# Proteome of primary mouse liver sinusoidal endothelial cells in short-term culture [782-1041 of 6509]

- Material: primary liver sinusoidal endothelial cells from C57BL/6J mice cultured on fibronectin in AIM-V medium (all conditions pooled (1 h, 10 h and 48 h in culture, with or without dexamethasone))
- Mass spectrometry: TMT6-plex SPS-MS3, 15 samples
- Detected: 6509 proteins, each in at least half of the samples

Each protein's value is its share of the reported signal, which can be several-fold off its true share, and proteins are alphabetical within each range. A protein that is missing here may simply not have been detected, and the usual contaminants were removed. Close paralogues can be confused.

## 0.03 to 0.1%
- Serine/threonine-protein phosphatase 6 regulatory ankyrin repeat subunit B (Ankrd44)
- DCC-interacting protein 13-beta (Appl2)
- V-type proton ATPase subunit B, brain isoform (Atp6v1b2)
- Cell cycle and apoptosis regulator protein 2 (Ccar2)
- Peptidyl-prolyl cis-trans isomerase FKBP5 (Fkbp5)
- Guanine nucleotide-binding protein subunit alpha-11 (Gna11)
- Histone H2A.V (H2az2/H2az1)
- Hematopoietic lineage cell-specific protein (Hcls1)
- NADH dehydrogenase [ubiquinone] 1 subunit C2 (Ndufc2)
- Prohibitin 1 (Phb1)
- 1-phosphatidylinositol 4,5-bisphosphate phosphodiesterase beta-3 (Plcb3)
- Large ribosomal subunit protein uL2 (Rpl8)
- RNA-splicing ligase RtcB homolog (Rtcb)
- Ribosome maturation protein SBDS (Sbds)
- SEC23-interacting protein (Sec23ip)
- SEC24 homolog C, COPII coat complex component (Sec24c)
- Beta-2-syntrophin (Sntb2)
- Thyroid hormone receptor-associated protein 3 (Thrap3)

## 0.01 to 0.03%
- 3-ketoacyl-CoA thiolase A, peroxisomal (Acaa1a)
- Medium-chain specific acyl-CoA dehydrogenase, mitochondrial (Acadm)
- Arf-GAP with coiled-coil, ANK repeat and PH domain-containing protein 2 (Acap2)
- Long-chain-fatty-acid--CoA ligase 5 (Acsl5)
- Beta-centractin (Actr1b)
- Actin-related protein 2 (Actr2)
- Alcohol dehydrogenase 1 (Adh1)
- Arf-GAP domain and FG repeat-containing protein 1 (Agfg1)
- Arf-GAP domain and FG repeat-containing protein 2 (Agfg2)
- Protein argonaute-2 (Ago2)
- Apoptosis-inducing factor 1, mitochondrial (Aifm1)
- Aminoacyl tRNA synthase complex-interacting multifunctional protein 2 (Aimp2)
- Adenylate kinase 2, mitochondrial (Ak2)
- GTP:AMP phosphotransferase AK3, mitochondrial (Ak3)
- Albumin (Alb)
- AP-1 complex subunit mu-1 (Ap1m1)
- AP-3 complex subunit delta-1 (Ap3d1)
- Apoptotic protease-activating factor 1 (Apaf1)
- Aquaporin-1 (Aqp1)
- ADP-ribosylation factor 1 (Arf1)
- Actin-related protein 2/3 complex subunit 3 (Arpc3)
- Arf-GAP with SH3 domain, ANK repeat and PH domain-containing protein 1 (Asap1)
- Argininosuccinate lyase (Asl)
- ATP synthase peripheral stalk subunit F6, mitochondrial (Atp5pf)
- V-type proton ATPase subunit H (Atp6v1h)
- Ataxin 2-like (Atxn2l)
- BAG family molecular chaperone regulator 5 (Bag5)
- Betaine--homocysteine S-methyltransferase 1 (Bhmt)
- BMP-2-inducible protein kinase (Bmp2k)
- 3'(2'),5'-bisphosphate nucleotidase 1 (Bpnt1)
- Mitotic checkpoint protein BUB3 (Bub3)
- eIF5-mimic protein 2 (Bzw1)
- Calcyclin-binding protein (Cacybp)
- Calpain small subunit 1 (Capns1)
- Caprin-1 (Caprin1)
- Caskin-2 (Caskin2)
- Carbonyl reductase [NADPH] 1 (Cbr1)
- Chromobox protein homolog 3 (Cbx3)
- Chromobox protein homolog 5 (Cbx5)
- Carboxylesterase 1F (Ces1f)
- Chromodomain-helicase-DNA-binding protein 4 (Chd4)
- Cytoskeleton-associated protein 5 (Ckap5)
- CLIP-associating protein 2 (Clasp2)
- Clathrin interactor 1 (Clint1)
- N-acylneuraminate cytidylyltransferase (Cmas)
- Calponin-2 (Cnn2)
- Calponin-3 (Cnn3)
- Catechol O-methyltransferase (Comt)
- COP9 signalosome complex subunit 4 (Cops4)
- Copine-3 (Cpne3)
- Complement component receptor 1-like protein (Cr1l)
- Protein CTLA-2-alpha (Ctla2a)
- CTTNBP2 N-terminal-like protein (Cttnbp2nl)
- Cullin-3 (Cul3)
- m7GpppX diphosphatase (Dcps)
- ATP-dependent RNA helicase DDX19A (Ddx19a)
- Dihydrolipoyllysine-residue succinyltransferase component of 2-oxoglutarate dehydrogenase complex, mitochondrial (Dlst)
- DnaJ homolog subfamily C member 3 (Dnajc3)
- Dedicator of cytokinesis protein 1 (Dock1)
- Dipeptidyl peptidase 3 (Dpp3)
- Dual specificity protein phosphatase 3 (Dusp3)
- Enoyl-CoA hydratase, mitochondrial (Echs1)
- Elongation factor 1-beta (Eef1b)
- Elongation factor 1-delta (Eef1d)
- Eukaryotic translation initiation factor 2 subunit 2 (Eif2s2)
- Eukaryotic translation initiation factor 3 subunit B (Eif3b)
- Eukaryotic translation initiation factor 3 subunit D (Eif3d)
- Eukaryotic translation initiation factor 3 subunit G (Eif3g)
- Eukaryotic initiation factor 4A-II (Eif4a2)
- Eukaryotic initiation factor 4A-III (Eif4a3)
- ELAV-like protein 1 (Elavl1)
- Elongin-B (Elob)
- Elongin-C (Eloc)
- Epsin 2 (Epn2)
- ERO1-like protein alpha (Ero1a)
- Extended synaptotagmin-2 (Esyt2)
- Phenylalanine--tRNA ligase beta subunit (Farsb)
- rRNA 2'-O-methyltransferase fibrillarin (Fbl)
- FH1/FH2 domain-containing protein 1 (Fhod1)
- Peptidyl-prolyl cis-trans isomerase FKBP1A (Fkbp1a)
- Trifunctional purine biosynthetic protein adenosine-3 (Gart)
- Lysosomal acid glucosylceramidase (Gba1)
- Guanylate-binding protein 3 (Gbp3)
- Guanylate-binding protein 9 (Gbp9)
- Glutamate--cysteine ligase regulatory subunit (Gclm)
- ARF GTPase-activating protein GIT1 (Git1)
- GIT ArfGAP 2 (Git2)
- Ganglioside GM2 activator (Gm2a)
- GMP reductase 1 (Gmpr)
- Guanine nucleotide-binding protein G(s) subunit alpha isoforms short (Gnas)
- Guanine nucleotide-binding protein G(I)/G(S)/G(O) subunit gamma-12 (Gng12)
- Guanine nucleotide-binding protein G(I)/G(S)/G(O) subunit gamma-5 (Gng5)
- Glycerol-3-phosphate dehydrogenase 1-like protein (Gpd1l)
- Glutathione peroxidase 1 (Gpx1)
- Growth factor receptor-bound protein 2 (Grb2)
- Glutathione S-transferase P 1 (Gstp1/Gstp2)
- High mobility group protein B2 (Hmgb2)
- Homer protein homolog 3 (Homer3)
- Estradiol 17-beta-dehydrogenase 11 (Hsd17b11)
- 10 kDa heat shock protein, mitochondrial (Hspe1)
- Isoleucine--tRNA ligase, cytoplasmic (Iars1)
- Isoleucine--tRNA ligase, mitochondrial (Iars2)
- Interferon activated gene 207 (Ifi207)
- Interferon-induced protein with tetratricopeptide repeats 2 (Ifit2)
- Inositol monophosphatase 1 (Impa1)
- Immunity-related GTPase family M protein 2 (Irgm2)
- Intersectin-2 (Itsn2)
- KN motif and ankyrin repeat domain-containing protein 3 (Kank3)
- Leucine--tRNA ligase, cytoplasmic (Lars1)
- Protein ERGIC-53 (Lman1)
- Lon protease homolog, mitochondrial (Lonp1)
- Leucine-rich repeat-containing protein 57 (Lrrc57)
- Volume-regulated anion channel subunit LRRC8C (Lrrc8c)
- Leucine zipper protein 1 (Luzp1)
- Acyl-protein thioesterase 2 (Lypla2)
- Cation-dependent mannose-6-phosphate receptor (M6pr)
- Microtubule-associated protein 1S (Map1s)
- Calcium uniporter protein, mitochondrial (Mcu)
- Transport and Golgi organization protein 1 homolog (Mia3)
- Protein LYRIC (Mtdh)
- C-1-tetrahydrofolate synthase, cytoplasmic (Mthfd1)
- Myosin-10 (Myh10)
- Myosin, light chain 12A, regulatory, non-sarcomeric (Myl12a)
- Gamma-soluble NSF attachment protein (Napg)
- Asparagine--tRNA ligase, cytoplasmic (Nars1)
- NADH dehydrogenase [ubiquinone] 1 alpha subcomplex subunit 9, mitochondrial (Ndufa9)
- NADH dehydrogenase [ubiquinone] flavoprotein 2, mitochondrial (Ndufv2)
- Omega-amidase NIT2 (Nit2)
- BOS complex subunit NOMO1 (Nomo1)
- Nucleolar protein 56 (Nop56)
- Atrial natriuretic peptide receptor 1 (Npr1)
- NSFL1 cofactor p47 (Nsfl1c)
- Cytosolic 5'-nucleotidase 3A (Nt5c3a)
- Nucleoporin 205 (Nup205)
- Nuclear pore complex protein Nup98-Nup96 (Nup98)
- Obg-like ATPase 1 (Ola1)
- Dynamin-like GTPase OPA1, mitochondrial (Opa1)
- Ornithine transcarbamylase, mitochondrial (Otc)
- Platelet-activating factor acetylhydrolase IB subunit beta (Pafah1b1)
- PEST proteolytic signal-containing nuclear protein (Pcnp)
- Phosphoglucomutase-1 (Pgm1)
- Pleckstrin homology-like domain family B member 2 (Phldb2)
- Phosphatidylinositol 4-kinase alpha (Pi4ka)
- Phospholipase A-2-activating protein (Plaa)
- Putative phospholipase B-like 2 (Plbd2)
- Phospholipid phosphatase 3 (Plpp3)
- Plexin-A2 (Plxna2)
- Plexin-C1 (Plxnc1)
- Phosphomannomutase 2 (Pmm2)
- DNA-directed RNA polymerase II subunit RPB1 (Polr2a)
- Protein phosphatase 1G (Ppm1g)
- Protein phosphatase 1 regulatory subunit 21 (Ppp1r21)
- PC4 and SFRS1-interacting protein (Psip1)
- 26S proteasome regulatory subunit 7 (Psmc2)
- 26S proteasome regulatory subunit 6B (Psmc4)
- 26S proteasome regulatory subunit 10B (Psmc6)
- 26S proteasome non-ATPase regulatory subunit 14 (Psmd14)
- Prostaglandin E synthase 3 (Ptges3)
- Prostaglandin G/H synthase 1 (Ptgs1)
- Focal adhesion kinase 1 (Ptk2)
- Paxillin (Pxn)
- Rab3 GTPase-activating protein catalytic subunit (Rab3gap1)
- Rab GTPase-activating protein 1 (Rabgap1)
- Small ribosomal subunit protein RACK1 (Rack1)
- Ral GTPase-activating protein subunit alpha-2 (Ralgapa2)
- Splicing factor 45 (Rbm17)
- RNA-binding protein 25 (Rbm25)
- Reticulocalbin-2 (Rcn2)
- Retinol dehydrogenase 7 (Rdh7)
- Receptor expression-enhancing protein 5 (Reep5)
- Large ribosomal subunit protein uL16 (Rpl10/Rpl10l)
- Large ribosomal subunit protein uL13 (Rpl13a)
- Large ribosomal subunit protein eL18 (Rpl18)
- Large ribosomal subunit protein eL24 (Rpl24)
- Large ribosomal subunit protein eL34 (Rpl34)
- Large ribosomal subunit protein uL10 (Rplp0)
- Small ribosomal subunit protein uS9 (Rps16)
- Small ribosomal subunit protein eS19 (Rps19)
- Small ribosomal subunit protein uS4 (Rps9)
- Small ribosomal subunit protein uS2 (Rpsa)
- Reticulon-4 (Rtn4)
- Phosphatidylinositol-3-phosphatase SAC1 (Sacm1l)
- Sarcosine dehydrogenase, mitochondrial (Sardh)
- Spliceosome associated factor 3, U4/U6 recycling protein (Sart3)
- Selenocysteine lyase (Scly)
- 45 kDa calcium-binding protein (Sdf4)
- Protein transport protein Sec23B (Sec23b)
- Protein transport protein Sec61 subunit alpha isoform 1 (Sec61a1)
- Methanethiol oxidase (Selenbp1)
- Septin-4 (Septin4)
- Splicing factor 3A subunit 3 (Sf3a3)
- Choline transporter-like protein (Slc44a2)
- SAFB-like transcription modulator (Sltm)
- SWI/SNF-related matrix-associated actin-dependent regulator of chromatin subfamily A member 5 (Smarca5)
- Synaptosomal-associated protein 23 (Snap23)
- U1 small nuclear ribonucleoprotein 70 kDa (Snrnp70)
- Small nuclear ribonucleoprotein-associated protein B (Snrpb/Snrpn)
- Sorting nexin-18 (Snx18)
- Sorting nexin-27 (Snx27)
- Sorbin and SH3 domain containing 1 (Sorbs1)
- Sorbitol dehydrogenase (Sord)
- Sepiapterin reductase (Spr)
- Sulfide:quinone oxidoreductase, mitochondrial (Sqor)
- Serine/arginine repetitive matrix protein 2 (Srrm2)
- Serrate RNA effector molecule homolog (Srrt)
- Serine/arginine-rich splicing factor 1 (Srsf1)
- Serine/arginine-rich splicing factor 4 (Srsf4)
- Serine/threonine-protein kinase 24 (Stk24)
- Striatin (Strn)
- Syntaxin-12 (Stx12)
- Syntaxin-binding protein 1 (Stxbp1)
- Syntaxin-binding protein 3 (Stxbp3)
- Succinate--CoA ligase [ADP-forming] subunit beta, mitochondrial (Sucla2)
- Succinate--CoA ligase [GDP-forming] subunit beta, mitochondrial (Suclg2)
- FACT complex subunit SPT16 (Supt16h)
- Synapse-associated protein 1 (Syap1)
- Nesprin-1 (Syne1)
- Synaptojanin-1 (Synj1)
- Antigen peptide transporter 1 (Tap1)
- TBC1 domain family member 9B (Tbc1d9b)
- Transcription elongation regulator 1 (Tcerg1)
- THO complex subunit 2 (Thoc2)
- Transmembrane emp24 domain-containing protein 2 (Tmed2)
- Tropomodulin-3 (Tmod3)
- Mitochondrial import receptor subunit TOM70 (Tomm70)
- Torsin-1A-interacting protein 1 (Tor1aip1)
- Tumor protein D54 (Tpd52l2)
- Uveal autoantigen with coiled-coil domains and ankyrin repeats (Uaca)
- Ubiquitin-like modifier-activating enzyme 7 (Uba7)
- Ubiquitin-conjugating enzyme E2 L3 (Ube2l3)
- E3 UFM1-protein ligase 1 (Ufl1)
- Cytochrome b-c1 complex subunit Rieske, mitochondrial (Uqcrfs1)
- Ubiquitin carboxyl-terminal hydrolase 7 (Usp7)
- Non-selective voltage-gated ion channel VDAC1 (Vdac1)
- Vacuolar protein sorting-associated protein 4B (Vps4b)
- Actin-binding protein WASF2 (Wasf2)
- WASH complex subunit 5 (Washc5)
- Xaa-Pro aminopeptidase 1 (Xpnpep1)
- 5'-3' exoribonuclease 2 (Xrn2)
- Synaptobrevin homolog YKT6 (Ykt6)
- Zinc finger CCCH domain-containing protein 15 (Zc3h15)
- Zinc finger CCCH-type antiviral protein 1 (Zc3hav1)